# Zea mays LOC100282222 – Polyubiquitin 2

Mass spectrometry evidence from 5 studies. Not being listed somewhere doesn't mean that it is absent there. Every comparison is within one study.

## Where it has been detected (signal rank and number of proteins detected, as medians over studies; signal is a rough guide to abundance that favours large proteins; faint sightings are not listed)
• leaf [#330 of 1600 (2 studies, 280 to 380)]
• embryo [#1000 of 1700 (1 study)]
• root [#2000 of 5200 (1 study)]

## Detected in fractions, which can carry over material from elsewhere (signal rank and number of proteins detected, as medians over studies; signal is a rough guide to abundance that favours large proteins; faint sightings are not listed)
• root, soluble fraction [#8 of 1100 (1 study)]

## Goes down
• leaves of popcorn maize seedlings of the osmotic-tolerant inbred line 1824-2 | PEG osmotic stress vs control in tolerant line | quantified only in Tolerant control (n=3)
• roots of greenhouse-grown maize plants inoculated with Andropogon virginicus soil rhizobiota | drought (40% field capacity) vs ambient moisture (80% field capacity), both with autoclaved inoculum | 1.8x (n=3)